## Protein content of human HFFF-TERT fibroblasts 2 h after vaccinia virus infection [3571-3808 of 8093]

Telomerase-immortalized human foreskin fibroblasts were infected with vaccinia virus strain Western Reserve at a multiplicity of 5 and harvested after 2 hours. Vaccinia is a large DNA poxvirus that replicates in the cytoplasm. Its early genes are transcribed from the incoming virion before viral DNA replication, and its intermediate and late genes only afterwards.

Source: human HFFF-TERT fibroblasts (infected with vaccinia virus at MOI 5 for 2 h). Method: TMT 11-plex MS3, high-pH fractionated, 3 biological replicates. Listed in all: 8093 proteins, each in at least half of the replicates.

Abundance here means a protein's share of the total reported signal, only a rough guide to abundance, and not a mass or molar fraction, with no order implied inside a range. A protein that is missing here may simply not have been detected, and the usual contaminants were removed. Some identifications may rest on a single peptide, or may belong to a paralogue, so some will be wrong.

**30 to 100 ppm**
• Mth938 domain-containing protein (AAMDC) [Q9H7C9]
• Alanine--tRNA ligase, mitochondrial (AARS2) [Q5JTZ9]
• Aminoacylase-1 (ACY1) [Q03154]
• 1-acyl-sn-glycerol-3-phosphate acyltransferase gamma (AGPAT3) [Q9NRZ7]
• Delta-aminolevulinic acid dehydratase (ALAD) [P13716]
• Alpha-1,3/1,6-mannosyltransferase ALG2 (ALG2) [Q9H553]
• Ankyrin repeat domain-containing protein 11 (ANKRD11) [Q6UB99]
• Ankyrin repeat domain-containing protein 27 (ANKRD27) [Q96NW4]
• Rho GTPase-activating protein 10 (ARHGAP10) [A1A4S6]
• Rho GTPase-activating protein 31 (ARHGAP31) [Q2M1Z3]
• E3 ubiquitin-protein ligase ARIH2 (ARIH2) [O95376]
• Armadillo repeat-containing protein 1 (ARMC1) [Q9NVT9]
• cAMP-regulated phosphoprotein 19 (ARPP19) [P56211]
• Beta-arrestin-1 (ARRB1) [P49407]
• Activating signal cointegrator 1 complex subunit 2 (ASCC2) [Q9H1I8]
• Arginyl-tRNA--protein transferase 1 (ATE1) [O95260]
• ATP synthase F(0) complex subunit g, mitochondrial (ATP5MG) [O75964]
• BRISC and BRCA1-A complex member 1 (BABAM1) [Q9NWV8]
• Transcription regulator protein BACH1 (BACH1) [O14867]
• Serine/threonine-protein kinase B-raf (BRAF) [P15056]
• C2 domain-containing protein 5 (C2CD5) [Q86YS7]
• Calcium/calmodulin-dependent protein kinase type II subunit beta (CAMK2B) [Q13554]
• Calpain-7 (CAPN7) [Q9Y6W3]
• Caspase-3 (CASP3) [P42574]
• Caspase-7 (CASP7) [P55210]
• E3 ubiquitin-protein ligase CBL (CBL) [P22681]
• Chromobox protein homolog 8 (CBX8) [Q9HC52]
• Coiled-coil domain-containing protein 25 (CCDC25) [Q86WR0]
• G2/mitotic-specific cyclin-B1 (CCNB1) [P14635]
• Cdc42 effector protein 1 (CDC42EP1) [Q00587]
• Borealin (CDCA8) [Q53HL2]
• Centrosome-associated protein CEP250 (CEP250) [Q9BV73]
• Centrosome-associated protein 350 (CEP350) [Q5VT06]
• Centrosomal protein of 41 kDa (CEP41) [Q9BYV8]
• Serine/threonine-protein kinase Chk1 (CHEK1) [O14757]
• Charged multivesicular body protein 4a (CHMP4A) [Q9BY43]
• CDGSH iron-sulfur domain-containing protein 2 (CISD2) [Q8N5K1]
• Putative lipid scramblase CLPTM1 (CLPTM1) [O96005]
• Carboxymethylenebutenolidase homolog (CMBL) [Q96DG6]
• COX assembly mitochondrial protein homolog (CMC1) [Q7Z7K0]
• Contactin-associated protein 1 (CNTNAP1) [P78357]
• Coilin (COIL) [P38432]
• Copine-2 (CPNE2) [Q96FN4]
• Crooked neck-like protein 1 (CRNKL1) [Q9BZJ0]
• Alpha-crystallin B chain (CRYAB) [P02511]
• Stromal cell-derived factor 1 (CXCL12) [P48061]
• DDB1- and CUL4-associated factor 7 (DCAF7) [P61962]
• ATP-dependent DNA helicase DDX31 (DDX31) [Q9H8H2]
• Divergent protein kinase domain 1A (DIPK1A) [Q5T7M9]
• Deoxynucleotidyltransferase terminal-interacting protein 1 (DNTTIP1) [Q9H147]
• Dermatan-sulfate epimerase-like protein (DSEL) [Q8IZU8]
• Kinetochore-associated protein DSN1 homolog (DSN1) [Q9H410]
• D-aminoacyl-tRNA deacylase 1 (DTD1) [Q8TEA8]
• Ethylmalonyl-CoA decarboxylase (ECHDC1) [Q9NTX5]
• Polycomb protein EED (EED) [O75530]
• Eukaryotic translation initiation factor 4E type 2 (EIF4E2) [O60573]
• Elongator complex protein 2 (ELP2) [Q6IA86]
• Echinoderm microtubule-associated protein-like 3 (EML3) [Q32P44]
• Band 4.1-like protein 1 (EPB41L1) [Q9H4G0]
• Band 4.1-like protein 5 (EPB41L5) [Q9HCM4]
• Ephrin type-B receptor 2 (EPHB2) [P29323]
• Epidermal growth factor receptor kinase substrate 8-like protein 2 (EPS8L2) [Q9H6S3]
• 3'-5' exoribonuclease 1 (ERI1) [Q8IV48]
• Ecotropic viral integration site 5 protein homolog (EVI5) [O60447]
• Fatty acid desaturase 3 (FADS3) [Q9Y5Q0]
• Protocadherin Fat 4 (FAT4) [Q6V0I7]
• F-box only protein 30 (FBXO30) [Q8TB52]
• Fibroblast growth factor receptor 1 (FGFR1) [P11362]
• Protein farnesyltransferase/geranylgeranyltransferase type-1 subunit alpha (FNTA) [P49354]
• Alpha-(1,6)-fucosyltransferase (FUT8) [Q9BYC5]
• Polypeptide N-acetylgalactosaminyltransferase 6 (GALNT6) [Q8NCL4]
• GRIP and coiled-coil domain-containing protein 1 (GCC1) [Q96CN9]
• Ribosome-releasing factor 2, mitochondrial (GFM2) [Q969S9]
• Vitamin K-dependent gamma-carboxylase (GGCX) [P38435]
• Glucose-induced degradation protein 8 homolog (GID8) [Q9NWU2]
• PDZ domain-containing protein GIPC1 (GIPC1) [O14908]
• G protein pathway suppressor 2 (GPS2) [Q13227]
• Alanine aminotransferase 2 (GPT2) [Q8TD30]
• Beta-adrenergic receptor kinase 1 (GRK2) [P25098]
• Eukaryotic peptide chain release factor GTP-binding subunit ERF3B (GSPT2) [Q8IYD1]
• General transcription factor 3C polypeptide 3 (GTF3C3) [Q9Y5Q9]
• Beta-glucuronidase (GUSB) [P08236]
• HIRA-interacting protein 3 (HIRIP3) [Q9BW71]
• Abasic site processing protein HMCES (HMCES) [Q96FZ2]
• Histamine N-methyltransferase (HNMT) [P50135]
• BLOC-2 complex member HPS3 (HPS3) [Q969F9]
• Heat shock 70 kDa protein 13 (HSPA13) [P48723]
• Heat shock 70 kDa protein 1-like (HSPA1L) [P34931]
• Intraflagellar transport protein 80 homolog (IFT80) [Q9P2H3]
• Inositol polyphosphate 1-phosphatase (INPP1) [P49441]
• Phosphatidylinositide phosphatase SAC2 (INPP5F) [Q9Y2H2]
• Integrator complex subunit 1 (INTS1) [Q8N201]
• Integrator complex subunit 12 (INTS12) [Q96CB8]
• Integrator complex subunit 9 (INTS9) [Q9NV88]
• Lysine-specific demethylase 2A (KDM2A) [Q9Y2K7]
• Protein KTI12 homolog (KTI12) [Q96EK9]
• Laminin subunit alpha-2 (LAMA2) [P24043]
• Leukocyte receptor cluster member 1 (LENG1) [Q96BZ8]
• DNA ligase 4 (LIG4) [P49917]
• Lysosomal acid lipase/cholesteryl ester hydrolase (LIPA) [P38571]
• Leucine-rich repeat and calponin homology domain-containing protein 2 (LRCH2) [Q5VUJ6]
• Leucine-rich repeat-containing protein 41 (LRRC41) [Q15345]
• Leucine-rich repeat-containing protein 57 (LRRC57) [Q8N9N7]
• Microtubule-associated protein 1 light chain 3 beta (MAP1LC3B) [Q9GZQ8]
• Membrane-bound acylglycerophosphatidylinositol O-acyltransferase MBOAT7 (MBOAT7) [Q96N66]
• Mapk-regulated corepressor-interacting protein 1 (MCRIP1) [C9JLW8]
• Calcium uniporter protein, mitochondrial (MCU) [Q8NE86]
• Enoyl-[acyl-carrier-protein] reductase, mitochondrial (MECR) [Q9BV79]
• eEF1A lysine and N-terminal methyltransferase (METTL13) [Q8N6R0]
• MAX gene-associated protein (MGA) [Q8IWI9]
• Protein MGARP (MGARP) [Q8TDB4]
• Monoglyceride lipase (MGLL) [Q99685]
• Mitochondrial genome maintenance exonuclease 1 (MGME1) [Q9BQP7]
• Mortality factor 4-like protein 2 (MORF4L2) [Q15014]
• Methylthioribose-1-phosphate isomerase (MRI1) [Q9BV20]
• Large ribosomal subunit protein uL16m (MRPL16) [Q9NX20]
• Large ribosomal subunit protein mL46 (MRPL46) [Q9H2W6]
• Large ribosomal subunit protein uL29m (MRPL47) [Q9HD33]
• Large ribosomal subunit protein mL66 (MRPS18A) [Q9NVS2]
• Small ribosomal subunit protein mS27 (MRPS27) [Q92552]
• Myocardin-related transcription factor B (MRTFB) [Q9ULH7]
• Translation initiation factor IF-3, mitochondrial (MTIF3) [Q9H2K0]
• Mitochondrial transcription rescue factor 1 (MTRES1) [Q9P0P8]
• Mevalonate kinase (MVK) [Q03426]
• Matrix remodeling-associated protein 8 (MXRA8) [Q9BRK3]
• c-Myc-binding protein (MYCBP) [Q99417]
• NADH dehydrogenase [ubiquinone] iron-sulfur protein 4, mitochondrial (NDUFS4) [O43181]
• Nectin-2 (NECTIN2) [Q92692]
• NIF3-like protein 1 (NIF3L1) [Q9GZT8]
• Polynucleotide 5'-hydroxyl-kinase NOL9 (NOL9) [Q5SY16]
• Histone-lysine N-methyltransferase NSD3 (NSD3) [Q9BZ95]
• 5'(3')-deoxyribonucleotidase, cytosolic type (NT5C) [Q8TCD5]
• Cytosolic purine 5'-nucleotidase (NT5C2) [P49902]
• Cytosolic 5'-nucleotidase 3A (NT5C3A) [Q9H0P0]
• 5'-nucleotidase domain-containing protein 3 (NT5DC3) [Q86UY8]
• Interferon antagonist OPG040 (OPG039) [P04297] from Vaccinia virus
• Envelop protein OPG153 (OPG153) [P24758] from Vaccinia virus
• 3 beta-hydroxysteroid dehydrogenase/Delta 5-->4-isomerase (OPG174) [P26670] from Vaccinia virus
• Platelet-activating factor acetylhydrolase IB subunit alpha1 (PAFAH1B3) [Q15102]
• Serine/threonine-protein kinase PAK 4 (PAK4) [O96013]
• PAX3- and PAX7-binding protein 1 (PAXBP1) [Q9Y5B6]
• Propionyl-CoA carboxylase alpha chain, mitochondrial (PCCA) [P05165]
• Pre-mRNA cleavage complex 2 protein Pcf11 (PCF11) [O94913]
• PCNA-associated factor (PCLAF) [Q15004]
• Choline-phosphate cytidylyltransferase B (PCYT1B) [Q9Y5K3]
• Phosducin-like protein (PDCL) [Q13371]
• E3 ubiquitin-protein ligase PDZRN3 (PDZRN3) [Q9UPQ7]
• Phosphatase and actin regulator 2 (PHACTR2) [O75167]
• DNA polymerase epsilon catalytic subunit A (POLE) [Q07864]
• Liprin-beta-2 (PPFIBP2) [Q8ND30]
• Protein phosphatase 1A (PPM1A) [P35813]
• Protein phosphatase inhibitor 2 (PPP1R2) [P41236]
• Serine/threonine-protein phosphatase 2A 56 kDa regulatory subunit epsilon isoform (PPP2R5E) [Q16537]
• Protein kinase C iota type (PRKCI) [P41743]
• Interferon-inducible double-stranded RNA-dependent protein kinase activator A (PRKRA) [O75569]
• Protein arginine N-methyltransferase 3 (PRMT3) [O60678]
• Pre-mRNA-splicing factor 18 (PRPF18) [Q99633]
• PH and SEC7 domain-containing protein 3 (PSD3) [Q9NYI0]
• Phosphatidylinositol 3,4,5-trisphosphate 3-phosphatase and dual-specificity protein phosphatase PTEN (PTEN) [P60484]
• Pleiotrophin (PTN) [P21246]
• Dihydropteridine reductase (QDPR) [P09417]
• Transcriptional regulator QRICH1 (QRICH1) [Q2TAL8]
• Sulfhydryl oxidase 2 (QSOX2) [Q6ZRP7]
• Ras-related protein Rab-5A (RAB5A) [P20339]
• Rab9 effector protein with kelch motifs (RABEPK) [Q7Z6M1]
• Rab-like protein 3 (RABL3) [Q5HYI8]
• RNA-binding protein 12B (RBM12B) [Q8IXT5]
• RNA-binding protein 5 (RBM5) [P52756]
• RNA 3'-terminal phosphate cyclase-like protein (RCL1) [Q9Y2P8]
• Rho-related GTP-binding protein RhoJ (RHOJ) [Q9H4E5]
• Serine/threonine-protein kinase RIO1 (RIOK1) [Q9BRS2]
• Regulator of microtubule dynamics protein 2 (RMDN2) [Q96LZ7]
• Ribonuclease H2 subunit A (RNASEH2A) [O75792]
• Ribonuclease H2 subunit B (RNASEH2B) [Q5TBB1]
• Rho-related GTP-binding protein RhoE (RND3) [P61587]
• Pseudouridylate synthase RPUSD2 (RPUSD2) [Q8IZ73]
• Ras-related GTP-binding protein B (RRAGB) [Q5VZM2]
• Ribosomal RNA-processing protein 8 (RRP8) [O43159]
• Reticulon-3 (RTN3) [O95197]
• Protein Smaug homolog 2 (SAMD4B) [Q5PRF9]
• Sterile alpha motif domain-containing protein 9 (SAMD9) [Q5K651]
• Myotubularin-related protein 13 (SBF2) [Q86WG5]
• Secretory carrier-associated membrane protein 3 (SCAMP3) [O14828]
• Septin-6 (SEPTIN6) [Q14141]
• Histone-lysine N-methyltransferase SETD7 (SETD7) [Q8WTS6]
• 14-3-3 protein sigma (SFN) [P31947]
• Serine hydroxymethyltransferase, cytosolic (SHMT1) [P34896]
• NAD-dependent protein deacetylase sirtuin-1 (SIRT1) [Q96EB6]
• Sodium-dependent phosphate transporter 2 (SLC20A2) [Q08357]
• Long-chain fatty acid transport protein 4 (SLC27A4) [Q6P1M0]
• Metal cation symporter ZIP14 (SLC39A14) [Q15043]
• Sarcolemmal membrane-associated protein (SLMAP) [Q14BN4]
• Stromal membrane-associated protein 1 (SMAP1) [Q8IYB5]
• N-lysine methyltransferase SMYD2 (SMYD2) [Q9NRG4]
• Son of sevenless homolog 1 (SOS1) [Q07889]
• SPRY domain-containing protein 7 (SPRYD7) [Q5W111]
• Squalene monooxygenase (SQLE) [Q14534]
• Steroid receptor RNA activator 1 (SRA1) [Q9HD15]
• Signal transducer and activator of transcription 5A (STAT5A) [P42229]
• Stathmin-4 (STMN4) [Q9H169]
• Striatin-4 (STRN4) [Q9NRL3]
• Syntaxin-binding protein 4 (STXBP4) [Q6ZWJ1]
• Surfeit locus protein 4 (SURF4) [O15260]
• Polycomb protein SUZ12 (SUZ12) [Q15022]
• Transcriptional adapter 3 (TADA3) [O75528]
• Protein TANC2 (TANC2) [Q9HCD6]
• TRAF family member-associated NF-kappa-B activator (TANK) [Q92844]
• Antigen peptide transporter 2 (TAP2) [Q03519]
• Deoxyribonuclease TATDN1 (TATDN1) [Q6P1N9]
• Tubulin-specific chaperone cofactor E-like protein (TBCEL) [Q5QJ74]
• Ribosome quality control complex subunit TCF25 (TCF25) [Q9BQ70]
• Teneurin-2 (TENM2) [Q9NT68]
• Probable tRNA(His) guanylyltransferase (THG1L) [Q9NWX6]
• Thrombospondin type-1 domain-containing protein 4 (THSD4) [Q6ZMP0]
• tRNA (guanine(6)-N(2))-methyltransferase THUMP3 (THUMPD3) [Q9BV44]
• Torsin-1B (TOR1B) [O14657]
• TNF receptor-associated factor 5 (TRAF5) [O00463]
• Translocating chain-associated membrane protein 1 (TRAM1) [Q15629]
• Tripartite motif-containing protein 3 (TRIM3) [O75382]
• Pachytene checkpoint protein 2 homolog (TRIP13) [Q15645]
• tRNA (guanine(26)-N(2))-dimethyltransferase (TRMT1) [Q9NXH9]
• Upstream-binding protein 1 (UBP1) [Q9NZI7]
• Ubiquitin carboxyl-terminal hydrolase isozyme L3 (UCHL3) [P15374]
• Ubiquitin-conjugating enzyme E2 variant 3 (UEVLD) [Q8IX04]
• Ubiquitin-fold modifier 1 (UFM1) [P61960]
• Ubiquitin carboxyl-terminal hydrolase 36 (USP36) [Q9P275]
• Spermatogenesis-defective protein 39 homolog (VIPAS39) [Q9H9C1]
• Vacuolar protein sorting-associated protein 26C (VPS26C) [O14972]
• Vacuolar protein sorting-associated protein 37B (VPS37B) [Q9H9H4]
• Vacuolar protein sorting-associated protein 8 homolog (VPS8) [Q8N3P4]
• Protein WWC2 (WWC2) [Q6AWC2]
• Zinc finger and BTB domain-containing protein 21 (ZBTB21) [Q9ULJ3]
• Zinc finger homeobox protein 3 (ZFHX3) [Q15911]
• Abscission/NoCut checkpoint regulator (ZFYVE19) [Q96K21]
• Zinc fingers and homeoboxes protein 3 (ZHX3) [Q9H4I2]
• Zinc finger matrin-type protein 2 (ZMAT2) [Q96NC0]
• Zinc finger MYND domain-containing protein 11 (ZMYND11) [Q15326]
• Protein zwilch homolog (ZWILCH) [Q9H900]